== Proteome of Anaerobutyricum hallii DSM 3353 grown alone on fructose ==

Anaerobutyricum hallii, formerly Eubacterium hallii, is a butyrate-producing gut bacterium that can also turn lactate and acetate into butyrate. It was grown anaerobically as a single strain in YCFA medium with fructose. Whole-cell protein from the pellet was analysed by gel-based label-free mass spectrometry, and the proteins were identified against a database built around rumen-derived species.

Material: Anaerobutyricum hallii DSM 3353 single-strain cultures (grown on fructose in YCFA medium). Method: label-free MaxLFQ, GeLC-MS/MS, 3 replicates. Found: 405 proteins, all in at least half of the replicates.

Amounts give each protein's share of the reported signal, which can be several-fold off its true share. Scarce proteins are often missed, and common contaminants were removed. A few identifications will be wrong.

WP_096241211.1 (elongation factor Tu): 12%; WP_096239028.1 (pyruvate:ferredoxin (flavodoxin) oxidoreductase): 3.3%; WP_096238951.1 (enoyl-CoA hydratase): 3.3%; WP_021906452.1 (electron transfer flavoprotein subunit beta/FixA family protein): 3.2%; WP_096239574.1 (bifunctional 4-hydroxy-3-methylbut-2-enyl diphosphate reductase/30S ribosomal protein S1): 2.5%; WP_096241090.1 (50S ribosomal protein L10): 2.1%; WP_096239083.1 (class II fructose-1,6-bisphosphate aldolase): 1.8%; WP_096239601.1 (dihydroxyacetone kinase subunit DhaK): 1.6%; WP_096239467.1 (NADP-specific glutamate dehydrogenase): 1.6%; WP_096241399.1 (6,7-dimethyl-8-ribityllumazine synthase): 1.6%; WP_096239004.1 (glycerol kinase GlpK): 1.6%; WP_096241303.1 (propanediol/glycerol family dehydratase large subunit): 1.3%; WP_096239055.1 (6-phosphofructokinase): 1.2%; WP_005346657.1 (ketol-acid reductoisomerase): 1.1%; WP_096241125.1 (50S ribosomal protein L6): 0.94%; WP_096239530.1 (PTS mannose transporter subunit IIAB): 0.73%; WP_096241126.1 (30S ribosomal protein S8): 0.7%; WP_096239363.1 (ATP-dependent Clp endopeptidase proteolytic subunit ClpP): 0.65%; WP_096241301.1 (diol dehydratase small subunit): 0.62%; WP_021907829.1 (50S ribosomal protein L2): 0.59%; WP_096241115.1 (DNA-directed RNA polymerase subunit alpha): 0.58%.
WP_096241215.1 (transketolase family protein): 0.55%; WP_096241401.1 (bifunctional diaminohydroxyphosphoribosylaminopyrimidine deaminase/5-amino-6-(5-phosphoribosylamino)uracil reductase RibD): 0.51%; WP_096241400.1 (GTP cyclohydrolase II): 0.5%; WP_096240966.1 (phosphoribosylaminoimidazolesuccinocarboxamide synthase): 0.46%; WP_096238955.1 (butyryl-CoA:acetate CoA-transferase): 0.46%; WP_096241194.1 (pyruvate kinase): 0.45%; WP_096240912.1 (threonine synthase): 0.45%; WP_096238934.1 (cytidylate kinase-like family protein): 0.44%; WP_005344954.1 (30S ribosomal protein S7): 0.44%; WP_096239481.1 (ABC transporter substrate-binding protein): 0.43%; WP_096240845.1 (4-hydroxy-tetrahydrodipicolinate synthase): 0.42%; WP_096240445.1 (amino acid ABC transporter ATP-binding protein): 0.39%; WP_096240551.1 (chaperonin GroEL): 0.38%; WP_096241302.1 (propanediol/glycerol family dehydratase medium subunit): 0.37%; WP_096239108.1 (glutamine--fructose-6-phosphate transaminase (isomerizing)): 0.36%; WP_096241377.1 (glucose-1-phosphate adenylyltransferase subunit GlgD): 0.36%; WP_021907780.1 (glucose-6-phosphate isomerase): 0.35%; WP_096239088.1 (ABC transporter substrate-binding protein): 0.34%; WP_096239531.1 (PTS mannose/fructose/sorbose transporter family subunit IID): 0.33%; WP_096239362.1 (trigger factor): 0.32%; WP_096239422.1 (rubrerythrin family protein): 0.32%.
WP_021907833.1 (50S ribosomal protein L29): 0.31%; WP_005349454.1 (glucose-1-phosphate adenylyltransferase): 0.27%; WP_096241122.1 (NAD(P)/FAD-dependent oxidoreductase): 0.27%; WP_096240734.1 (phosphoribosylformylglycinamidine cyclo-ligase): 0.27%; WP_021908208.1 (4Fe-4S dicluster domain-containing protein): 0.26%; WP_096239812.1 (FprA family A-type flavoprotein): 0.25%; WP_096238961.1 (single-stranded DNA-binding protein): 0.24%; WP_096241174.1 (substrate-binding domain-containing protein): 0.22%; WP_096241216.1 (transketolase): 0.22%; WP_096239402.1 (acetate kinase): 0.21%; WP_096240846.1 (histidine--tRNA ligase): 0.21%; WP_096238846.1 (Fe-S-containing hydro-lyase): 0.2%; WP_096239081.1 (phospho-sugar mutase): 0.2%; WP_096239069.1 (1-phosphofructokinase): 0.2%; WP_096239064.1 (hypothetical protein): 0.17%; WP_022170698.1 (ribose-phosphate pyrophosphokinase): 0.17%; WP_096239177.1 (diaminopimelate dehydrogenase): 0.16%; WP_096240406.1 (molecular chaperone DnaJ): 0.16%; WP_096239391.1 (LL-diaminopimelate aminotransferase): 0.16%; WP_096241283.1 (phosphate acetyltransferase): 0.16%; WP_021907411.1 (Mrp/NBP35 family ATP-binding protein): 0.15%.
WP_096239214.1 (shikimate dehydrogenase): 0.15%; WP_096239237.1 (ATP-binding cassette domain-containing protein): 0.15%; WP_096239077.1 (pantoate--beta-alanine ligase): 0.15%; WP_021907074.1 (BMC domain-containing protein): 0.15%; WP_096239413.1 (DUF4366 domain-containing protein): 0.15%; WP_096239185.1 (ABC transporter substrate-binding protein): 0.14%; WP_096239677.1 (transporter substrate-binding domain-containing protein): 0.14%; WP_096240841.1 (NADP-dependent isocitrate dehydrogenase): 0.14%; WP_096239890.1 (electron transport complex subunit RsxC): 0.13%; WP_096239423.1 (signal recognition particle protein): 0.13%; WP_096241217.1 (cysteine desulfurase NifS): 0.13%; WP_021908347.1 (riboflavin synthase): 0.13%; WP_096239056.1 (iron-containing alcohol dehydrogenase): 0.13%; WP_096241314.1 (Ig-like domain-containing protein): 0.13%; WP_096239006.1 (Asp-tRNA(Asn)/Glu-tRNA(Gln) amidotransferase subunit GatB): 0.13%; WP_096240487.1 (NADPH-dependent glutamate synthase): 0.13%; WP_096239080.1 (proline--tRNA ligase): 0.13%; WP_096240864.1 (hydratase): 0.13%; WP_021907271.1 (basic amino acid ABC transporter substrate-binding protein): 0.13%; WP_096239610.1 (transcription termination/antitermination protein NusA): 0.12%; WP_096240733.1 (phosphoribosylamine--glycine ligase): 0.12%.
WP_096241244.1 (UDP-galactopyranose mutase): 0.12%; WP_096239063.1 (HPr family phosphocarrier protein): 0.12%; WP_096239112.1 (branched-chain amino acid aminotransferase): 0.12%; WP_096239708.1 (O-acetylhomoserine aminocarboxypropyltransferase/cysteine synthase): 0.12%; WP_096239596.1 (alanine--tRNA ligase): 0.12%; WP_096240525.1 (cysteine--tRNA ligase): 0.12%; WP_096239332.1 (aminotransferase): 0.11%; WP_096240996.1 (glutamine-hydrolyzing GMP synthase): 0.11%; WP_096239284.1 (methionyl-tRNA formyltransferase): 0.11%; WP_096241138.1 (F0F1 ATP synthase subunit beta): 0.11%; WP_096239503.1 (molybdopterin-dependent oxidoreductase): 0.11%; WP_096241521.1 (HPr(Ser) kinase/phosphatase): 0.11%; WP_096241404.1 (50S ribosomal protein L9): 0.1%; WP_005347536.1 (30S ribosomal protein S17): 0.1%; WP_096240718.1 (carboxyl transferase): 0.1%; WP_096239564.1 (elongation factor G): 0.1%; WP_096241140.1 (F0F1 ATP synthase subunit alpha): 0.1%; WP_096241574.1 (glycine--tRNA ligase): 0.099%; WP_021906997.1 (tyrosine--tRNA ligase): 0.094%; WP_096240874.1 (RNA-binding transcriptional accessory protein): 0.092%; WP_096240489.1 (glutamine--tRNA ligase/YqeY domain fusion protein): 0.092%.
WP_021907073.1 (NADH dehydrogenase): 0.091%; WP_096239584.1 (pyridoxal phosphate-dependent aminotransferase): 0.091%; WP_096240271.1 (phosphoribosylformylglycinamidine synthase): 0.09%; WP_021908301.1 (glucose-1-phosphate thymidylyltransferase RfbA): 0.089%; WP_096239448.1 (acetyl-CoA carboxylase biotin carboxyl carrier protein): 0.088%; WP_096239098.1 (peptide chain release factor 1): 0.087%; WP_096239679.1 (amino acid ABC transporter ATP-binding protein): 0.086%; WP_096239258.1 (6-phosphofructokinase): 0.086%; WP_055299508.1 (CdaR family transcriptional regulator): 0.086%; WP_096240414.1 (30S ribosomal protein S20): 0.086%; WP_096240742.1 (phosphoenolpyruvate--protein phosphotransferase): 0.085%; WP_021906775.1 (citrate/2-methylcitrate synthase): 0.085%; WP_096240228.1 (UDP-N-acetylglucosamine pyrophosphorylase): 0.084%; WP_096241315.1 (hypoxanthine phosphoribosyltransferase): 0.083%; WP_096240715.1 (oxaloacetate decarboxylase subunit alpha): 0.082%; WP_096240386.1 (hypothetical protein): 0.081%; WP_096239187.1 (cobalamin biosynthesis protein CobW): 0.08%; WP_096239873.1 (glutamine synthetase type III): 0.08%; WP_021906536.1 (bifunctional phosphoserine phosphatase/homoserine phosphotransferase ThrH): 0.08%; WP_096239110.1 (DegV family protein): 0.079%; WP_096238977.1 (precorrin-4 C(11)-methyltransferase): 0.078%.
WP_096238863.1 (glutamate--tRNA ligase): 0.076%; WP_096239215.1 (type I 3-dehydroquinate dehydratase): 0.076%; WP_096239721.1 (alanine:cation symporter family protein): 0.075%; WP_096238916.1 (serine--tRNA ligase): 0.075%; WP_096239089.1 (ABC transporter ATP-binding protein): 0.075%; WP_096241539.1 (UDP-N-acetylmuramoyl-L-alanyl-D-glutamate--2,6-diaminopimelate ligase): 0.073%; WP_096239525.1 (nickel-dependent lactate racemase): 0.073%; WP_096239010.1 (threonine--tRNA ligase): 0.073%; WP_096238873.1 (methionine--tRNA ligase): 0.073%; WP_096239578.1 (phenylacetate--CoA ligase): 0.072%; WP_096240381.1 (putative manganese-dependent inorganic diphosphatase): 0.072%; WP_005344640.1 (30S ribosomal protein S9): 0.071%; WP_096239070.1 (PTS transporter subunit EIIA): 0.07%; WP_096240844.1 (4-hydroxy-tetrahydrodipicolinate reductase): 0.069%; WP_096241271.1 (serine acetyltransferase): 0.068%; WP_096239118.1 (ABC transporter substrate-binding protein): 0.068%; WP_096239076.1 (3-methyl-2-oxobutanoate hydroxymethyltransferase): 0.066%; WP_096239437.1 (redox-sensing transcriptional repressor Rex): 0.066%; WP_096239074.1 (methionine adenosyltransferase): 0.064%; WP_021907914.1 (adenylosuccinate lyase): 0.064%; WP_096239388.1 (carbamoyl-phosphate synthase large subunit): 0.063%.
WP_096238914.1 (diacylglycerol kinase family lipid kinase): 0.063%; WP_096238869.1 (aminotransferase class V-fold PLP-dependent enzyme): 0.063%; WP_096239399.1 (homoaconitate hydratase family protein): 0.062%; WP_096241298.1 (hypothetical protein): 0.061%; WP_096240239.1 (30S ribosomal protein S12 methylthiotransferase RimO): 0.06%; WP_096239576.1 (indolepyruvate ferredoxin oxidoreductase subunit alpha): 0.06%; WP_096238841.1 (DNA polymerase III subunit beta): 0.059%; WP_096240854.1 (galactokinase): 0.057%; WP_096239404.1 (patatin family protein): 0.057%; WP_096241635.1 (dihydroorotate dehydrogenase electron transfer subunit): 0.056%; WP_096241263.1 (Lrp/AsnC family transcriptional regulator): 0.055%; WP_096239398.1 (3-isopropylmalate dehydratase small subunit): 0.055%, found in 2 of 3; WP_096239614.1 (translation initiation factor IF-2): 0.054%; WP_096239021.1 (phenylalanine--tRNA ligase subunit beta): 0.054%; WP_096240481.1 (biosynthetic-type acetolactate synthase large subunit): 0.053%; WP_096239005.1 (Asp-tRNA(Asn)/Glu-tRNA(Gln) amidotransferase subunit GatA): 0.053%; WP_021906974.1 (sulfate adenylyltransferase subunit CysD): 0.052%; WP_096241569.1 (threonine ammonia-lyase): 0.052%; WP_096241254.1 (formate C-acetyltransferase): 0.052%; WP_096239072.1 (HIT family protein): 0.05%; WP_096240410.1 (nucleotide exchange factor GrpE): 0.05%.
WP_096240564.1 (U32 family peptidase): 0.05%; WP_096240951.1 (valine--tRNA ligase): 0.049%; WP_096240949.1 (hypothetical protein): 0.048%; WP_096239875.1 (dihydropteroate synthase): 0.048%; WP_096240523.1 (23S rRNA (guanosine(2251)-2'-O)-methyltransferase RlmB): 0.048%; WP_096239570.1 (thioether cross-link-forming SCIFF peptide maturase): 0.047%; WP_096241555.1 (recombinase RecA): 0.047%; WP_096239280.1 (guanylate kinase): 0.047%; WP_096240543.1 (amidohydrolase): 0.047%; WP_021908331.1 (F0F1 ATP synthase subunit beta): 0.047%; WP_096241390.1 (hypothetical protein): 0.047%; WP_096239349.1 (L,D-transpeptidase family protein): 0.046%; WP_096241545.1 (S1 RNA-binding domain-containing protein): 0.045%; WP_096241507.1 (YidC/Oxa1 family membrane protein insertase): 0.044%; WP_096241378.1 (UDP-N-acetylmuramate--L-alanine ligase): 0.044%; WP_096241428.1 (GntR family transcriptional regulator): 0.044%; WP_157908600.1 (PHP domain-containing protein): 0.044%; WP_096239871.1: 0.044%; WP_096238845.1 (fumarate hydratase): 0.044%; WP_021907474.1 (ribosome assembly RNA-binding protein YhbY): 0.044%; WP_096238936.1 (adenylyl-sulfate kinase): 0.043%.
WP_096241359.1 (hypothetical protein): 0.043%; WP_096240572.1 (ribonuclease J): 0.043%; WP_096241365.1 (leucyl aminopeptidase): 0.043%; WP_096241300.1 (diol dehydratase reactivase subunit alpha): 0.042%; WP_096238937.1 (hypothetical protein): 0.042%; WP_096238984.1 (precorrin-2 C(20)-methyltransferase): 0.041%; WP_096239188.1: 0.041%; WP_096239487.1 (BMP family ABC transporter substrate-binding protein): 0.039%; WP_096239412.1 (DNA helicase PcrA): 0.039%; WP_005350001.1 (thiamine-binding protein): 0.038%; WP_096239400.1 (3-isopropylmalate dehydratase large subunit): 0.038%; WP_096241310.1 (nicotinate phosphoribosyltransferase): 0.038%; WP_096239869.1 (LCP family protein): 0.037%; WP_096241187.1 (oligopeptide transporter, OPT family): 0.036%; WP_096238843.1 (DNA topoisomerase (ATP-hydrolyzing) subunit B): 0.035%; WP_096240241.1 (bifunctional methylenetetrahydrofolate dehydrogenase/methenyltetrahydrofolate cyclohydrolase FolD): 0.035%; WP_096239184.1 (ABC transporter permease): 0.034%; WP_096239213.1 (AAA family ATPase): 0.034%; WP_096240931.1 (GatB/YqeY domain-containing protein): 0.034%; WP_096239439.1 (aminotransferase class I/II-fold pyridoxal phosphate-dependent enzyme): 0.034%; WP_096240853.1 (UDP-glucose--hexose-1-phosphate uridylyltransferase): 0.034%.
WP_021907103.1 (dihydroorotase): 0.034%; WP_096241308.1 (isoleucine--tRNA ligase): 0.034%; WP_096239100.1 (glycogen synthase GlgA): 0.033%; WP_096239577.1 (indolepyruvate oxidoreductase subunit beta): 0.033%; WP_096240867.1 (ATP-dependent Clp protease ATP-binding subunit ClpX): 0.033%; WP_096241503.1 (ParA family protein): 0.033%; WP_096241107.1 (dUTP diphosphatase): 0.033%; WP_096239364.1 (ATP-dependent Clp protease ATP-binding subunit ClpX): 0.033%; WP_021907010.1 (diol dehydratase reactivase subunit alpha): 0.032%; WP_096241342.1 (hypothetical protein): 0.032%; WP_021906324.1 (aminotransferase class I/II-fold pyridoxal phosphate-dependent enzyme): 0.032%; WP_096240579.1 (tRNA 4-thiouridine(8) synthase ThiI): 0.031%; WP_096240330.1 (2-isopropylmalate synthase): 0.03%; WP_157908525.1 (TIGR00730 family Rossman fold protein): 0.029%; WP_021907393.1 (UDP-N-acetylglucosamine 1-carboxyvinyltransferase): 0.029%; WP_096239099.1 (histidinol-phosphate transaminase): 0.028%; WP_021906887.1 (16S rRNA (adenine(1518)-N(6)/adenine(1519)-N(6))-dimethyltransferase RsmA): 0.028%, found in 2 of 3; WP_021906144.1 (protein jag): 0.028%; WP_096241167.1 (TrpB-like pyridoxal phosphate-dependent enzyme): 0.027%; WP_096241299.1 (BMC domain-containing protein): 0.027%; WP_096241289.1 (DEAD/DEAH box helicase): 0.027%.
WP_096239003.1 (RNA methyltransferase): 0.026%; WP_096239719.1 (imidazole glycerol phosphate synthase subunit HisH): 0.026%; WP_096239673.1 (maltodextrin glucosidase): 0.026%; WP_096241159.1 (uracil phosphoribosyltransferase): 0.025%; WP_096239389.1 (type I glutamate--ammonia ligase): 0.025%; WP_096239176.1 (AAA family ATPase): 0.025%; WP_096239351.1 (DJ-1/PfpI family protein): 0.025%; WP_096239023.1 (shikimate dehydrogenase): 0.025%; WP_096240558.1 (polysaccharide deacetylase family protein): 0.025%; WP_096241173.1 (sugar ABC transporter ATP-binding protein): 0.025%; WP_096240869.1 (tRNA (adenosine(37)-N6)-threonylcarbamoyltransferase complex transferase subunit TsaD): 0.025%; WP_096239263.1 (hydrogenase expression/formation protein HypE): 0.024%; WP_096239356.1 (NAD(P)/FAD-dependent oxidoreductase): 0.024%; WP_096239737.1 (DAK2 domain-containing protein): 0.023%; WP_157908548.1 (hypothetical protein): 0.023%; WP_021906139.1 (arginine--tRNA ligase): 0.023%; WP_096240390.1 (chorismate synthase): 0.023%, found in 2 of 3; WP_096240580.1 (cysteine desulfurase): 0.023%; WP_096239078.1 (bifunctional phosphopantothenoylcysteine decarboxylase/phosphopantothenate--cysteine ligase CoaBC): 0.022%; WP_096239683.1 (glutamate-5-semialdehyde dehydrogenase): 0.022%; WP_096238844.1 (DNA gyrase subunit A): 0.022%.
WP_021906674.1 (3-isopropylmalate dehydratase small subunit 2): 0.021%; WP_096238901.1 (ABC transporter ATP-binding protein): 0.021%; WP_096239743.1 (16S rRNA (guanine(966)-N(2))-methyltransferase RsmD): 0.021%, found in 2 of 3; WP_096240959.1 (aminoacyl-histidine dipeptidase): 0.021%; WP_096239566.1 (homoserine dehydrogenase): 0.02%; WP_096240322.1 (TIGR03960 family B12-binding radical SAM protein): 0.02%; WP_096241018.1 (molecular chaperone HtpG): 0.02%; WP_096240447.1 (amino acid ABC transporter permease): 0.02%; WP_096241193.1 (homoserine dehydrogenase): 0.019%; WP_096238956.1 (nucleoid-associated protein): 0.019%; WP_096241151.1 (DegV family protein): 0.019%, found in 2 of 3; WP_096240161.1 (cardiolipin synthase): 0.019%; WP_096239492.1 (flavodoxin-dependent (E)-4-hydroxy-3-methylbut-2-enyl-diphosphate synthase): 0.019%; WP_096239357.1 (NUDIX hydrolase): 0.018%; WP_096239729.1 (2-hydroxyacyl-CoA dehydratase): 0.018%; WP_096239031.1 (glutamate synthase subunit beta): 0.018%; WP_021907531.1 (S-ribosylhomocysteine lyase): 0.018%; WP_096239592.1 (ATP phosphoribosyltransferase regulatory subunit): 0.018%; WP_096239877.1 (bifunctional chorismate mutase/prephenate dehydratase): 0.018%; WP_096241102.1 (FAD-dependent oxidoreductase): 0.018%; WP_021907853.1 (YihA family ribosome biogenesis GTP-binding protein): 0.017%.
WP_096239554.1 (glycosyl transferase family 2): 0.017%, found in 2 of 3; WP_096238971.1 (glycogen/starch/alpha-glucan family phosphorylase): 0.017%; WP_096241017.1 (nitrite/sulfite reductase): 0.017%; WP_096241304.1 (response regulator): 0.017%; WP_096241139.1 (ATP synthase F1 subunit gamma): 0.017%; WP_096239365.1 (endopeptidase La): 0.016%; WP_096239518.1 (ribulokinase): 0.016%; WP_096239995.1 (HAD family hydrolase): 0.016%; WP_096241265.1 (hypothetical protein): 0.016%; WP_096241517.1 (tRNA preQ1(34) S-adenosylmethionine ribosyltransferase-isomerase QueA): 0.016%, found in 2 of 3; WP_096240396.1 (glucosamine-6-phosphate deaminase): 0.016%; WP_021907230.1 (Holliday junction resolvase RuvX): 0.016%; WP_096240475.1 (16S rRNA (cytosine(1402)-N(4))-methyltransferase RsmH): 0.016%; WP_021907388.1 (aspartate 1-decarboxylase): 0.016%; WP_096239335.1 (hypothetical protein): 0.015%; WP_096241406.1 (4-alpha-glucanotransferase): 0.015%; WP_021907363.1 (imidazole glycerol phosphate synthase subunit HisF): 0.015%, found in 2 of 3; WP_096241679.1 (TAXI family TRAP transporter solute-binding subunit): 0.015%; WP_096239265.1 (cytidylate kinase-like family protein): 0.015%; WP_096240967.1 (ATP-dependent metallopeptidase FtsH/Yme1/Tma family protein): 0.015%; WP_096239461.1 (zinc metallopeptidase): 0.015%.
WP_096240316.1: 0.014%; WP_021907209.1 (NADPH-dependent 7-cyano-7-deazaguanine reductase QueF): 0.014%; WP_096241277.1 (asparagine--tRNA ligase): 0.014%; WP_021906968.1 (ABC transporter ATP-binding protein): 0.014%, found in 2 of 3; WP_096239281.1 (DNA-directed RNA polymerase subunit omega): 0.014%; WP_055297959.1 (PH domain-containing protein): 0.014%; WP_096240863.1 (biosynthetic-type acetolactate synthase large subunit): 0.014%; WP_096239395.1 (heavy metal translocating P-type ATPase): 0.014%; WP_096238849.1 (stage 0 sporulation family protein): 0.013%, found in 2 of 3; WP_096239491.1 (1-deoxy-D-xylulose-5-phosphate reductoisomerase): 0.013%; WP_096239538.1 (Cys-tRNA(Pro) deacylase): 0.013%; WP_096241002.1: 0.013%; WP_096240963.1 (hypothetical protein): 0.013%; WP_096239208.1 (molybdopterin-synthase adenylyltransferase MoeB): 0.013%; WP_096239060.1 (UDP-N-acetylmuramate dehydrogenase): 0.013%; WP_021908175.1 (adenine phosphoribosyltransferase): 0.012%; WP_096239515.1 (1,4-alpha-glucan branching protein GlgB): 0.012%; WP_096241391.1 (ATP synthase F1 subunit epsilon): 0.011%; WP_096239485.1 (BMP family ABC transporter substrate-binding protein): 0.011%; WP_096241644.1 (tRNA (N6-isopentenyl adenosine(37)-C2)-methylthiotransferase MiaB): 0.011%; WP_096241305.1 (hypothetical protein): 0.011%.
WP_096238852.1 (alanine racemase): 0.011%, found in 2 of 3; WP_005349917.1 (sodium ion-translocating decarboxylase subunit beta): 0.011%; WP_096239436.1 (ABC-F type ribosomal protection protein): 0.011%; WP_096239870.1 (peptidase M16): 0.011%; WP_157908524.1 (D-alanyl-D-alanine carboxypeptidase): 0.01%; WP_096240911.1 (NAD(+) synthase): 0.01%; WP_096239455.1 (4Fe-4S binding protein): 0.0099%; WP_096240982.1 (Crp/Fnr family transcriptional regulator): 0.0098%; WP_096240501.1 (shikimate kinase): 0.0097%; WP_096241262.1 (endonuclease MutS2): 0.0097%; WP_096241306.1 (cobalamin-binding protein): 0.0095%, found in 2 of 3; WP_096241392.1 (ATP synthase F1 subunit gamma): 0.0095%, found in 2 of 3; WP_021906994.1 (XTP/dITP diphosphatase): 0.0094%; WP_096239286.1 (Stk1 family PASTA domain-containing Ser/Thr kinase): 0.0094%; WP_096239061.1 (RNase adapter RapZ): 0.0093%, found in 2 of 3; WP_096238900.1 (ABC transporter ATP-binding protein): 0.0092%; WP_096239193.1 (L-serine ammonia-lyase, iron-sulfur-dependent, subunit alpha): 0.0091%; WP_096239113.1 (1,4-alpha-glucan branching protein GlgB): 0.009%; WP_157908544.1 (biotin/lipoyl-binding protein): 0.0089%; WP_096239900.1 (DUF262 domain-containing protein): 0.0088%; WP_096239071.1 (hypothetical protein): 0.0088%.
WP_096239591.1 (fibronectin/fibrinogen-binding protein): 0.0088%; WP_096241661.1 (NAD-dependent DNA ligase LigA): 0.0086%; WP_096239967.1 (heavy metal translocating P-type ATPase): 0.0085%; WP_096239454.1 (NADH-quinone oxidoreductase subunit NuoF): 0.0085%; WP_096240736.1 (aminopeptidase): 0.0084%; WP_021908254.1 (NAD(P)H-dependent oxidoreductase subunit E): 0.0082%; WP_096239320.1 (hypothetical protein): 0.0082%; WP_096239637.1 (DNA polymerase I): 0.008%; WP_021908021.1 (YicC family protein): 0.008%, found in 2 of 3; WP_096239482.1 (branched-chain amino acid ABC transporter permease): 0.008%, found in 2 of 3; WP_096239018.1 (6-carboxytetrahydropterin synthase): 0.0077%; WP_096239408.1 (pyridoxamine kinase): 0.0076%; WP_096239526.1 (FadR family transcriptional regulator): 0.0076%; WP_096241384.1 (hypothetical protein): 0.0075%; WP_096239745.1 (pantetheine-phosphate adenylyltransferase): 0.0075%; WP_096238964.1 (MBL fold metallo-hydrolase): 0.0074%, found in 2 of 3; WP_021907299.1 (Rrf2 family transcriptional regulator): 0.0072%, found in 2 of 3; WP_005345690.1 (preprotein translocase subunit SecE): 0.0071%; WP_096239730.1 (magnesium transporter CorA family protein): 0.0071%, found in 2 of 3; WP_096239276.1 (YgiQ family radical SAM protein): 0.0069%; WP_096239300.1 (serine/threonine transporter SstT): 0.0068%.
WP_096239865.1 (dihydropteroate synthase): 0.0066%; WP_096238890.1 (DNA topoisomerase III): 0.0066%; WP_096239880.1 (RNA degradosome polyphosphate kinase): 0.0066%; WP_096239488.1 (ribonuclease R): 0.0064%; WP_096239918.1 (nickel pincer cofactor biosynthesis protein LarC): 0.0063%; WP_096239879.1 (HD domain-containing protein): 0.0061%; WP_096241376.1 (aminoacyl-tRNA hydrolase): 0.006%, found in 2 of 3; WP_096239594.1 (phosphoribosyl-AMP cyclohydrolase): 0.0058%; WP_096238929.1 (cupin domain-containing protein): 0.0057%; WP_096241004.1 (excinuclease ABC subunit UvrA): 0.0052%; WP_096238979.1 (hydroxymethylbilane synthase): 0.0052%; WP_021907266.1 (mechanosensitive ion channel): 0.0051%; WP_096241584.1 (DUF4366 domain-containing protein): 0.0051%; WP_096240269.1 (ABC-F family ATP-binding cassette domain-containing protein): 0.0051%; WP_096241094.1 (hypothetical protein): 0.005%; WP_096240576.1 (tRNA (N(6)-L-threonylcarbamoyladenosine(37)-C(2))-methylthiotransferase MtaB): 0.0048%, found in 2 of 3; WP_157908571.1 (hypothetical protein): 0.0047%; WP_096241410.1 (XRE family transcriptional regulator): 0.0046%; WP_096241172.1 (galactoside ABC transporter permease): 0.0043%; WP_096239123.1 (23S rRNA (uracil(1939)-C(5))-methyltransferase RlmD): 0.0042%; WP_096239609.1 (hypothetical protein): 0.0042%, found in 2 of 3.
WP_096241642.1 (peptidase): 0.0041%; WP_096240263.1 (D-alanyl-D-alanine carboxypeptidase): 0.004%; WP_096241381.1 (penicillin-binding protein): 0.0038%; WP_096239342.1 (DNA topoisomerase 4 subunit A): 0.0036%; WP_096239236.1 (GTP-binding protein): 0.0035%; WP_123864884.1 (ATP-dependent zinc metalloprotease FtsH): 0.0033%; WP_096241320.1 (RNA-binding S4 domain-containing protein): 0.0033%; WP_005349461.1 (septation protein SpoVG): 0.0033%; WP_096241451.1 (oligoendopeptidase F): 0.0033%; WP_096239824.1 (Trk system potassium transporter TrkA): 0.0032%, found in 2 of 3; WP_096239266.1 (aminopeptidase P family protein): 0.0031%; WP_096241284.1 (Na/Pi cotransporter family protein): 0.0031%; WP_096241433.1 (DNA polymerase III subunit gamma/tau): 0.003%, found in 2 of 3; WP_096239054.1 (DNA polymerase III subunit alpha): 0.0028%; WP_096240934.1 (transglycosylase): 0.0027%; WP_096241572.1 (ABC transporter ATP-binding protein): 0.0026%, found in 2 of 3; WP_096239438.1 (NAD(P)H-hydrate dehydratase): 0.0024%, found in 2 of 3; WP_096241602.1 (molecular chaperone HscC): 0.0022%; WP_096241288.1 (glycoside hydrolase family 13 protein): 0.0021%, found in 2 of 3; WP_021906208.1 (ferrous iron transport protein A): 0.0019%; WP_096240962.1 (C69 family dipeptidase): 0.0019%, found in 2 of 3.
WP_096240954.1 (hypothetical protein): 0.0018%; WP_096238895.1 (helix-turn-helix domain-containing protein): 0.0018%; WP_096241375.1 (transcription-repair coupling factor): 0.0018%; WP_096240016.1 (LPXTG cell wall anchor domain-containing protein): 0.0016%; WP_096241405.1 (DHH family phosphoesterase): 0.0015%, found in 2 of 3; WP_096240974.1 (MMPL family transporter): 0.00071%, found in 2 of 3.

Elongation factor Tu dominates the list, followed by pyruvate:ferredoxin oxidoreductase and enzymes of butyryl-CoA formation. Glycerol kinase, dihydroxyacetone kinase and the subunits of a propanediol/glycerol dehydratase are prominent. Three riboflavin biosynthesis enzymes also rank high: lumazine synthase, GTP cyclohydrolase II and the bifunctional deaminase/reductase.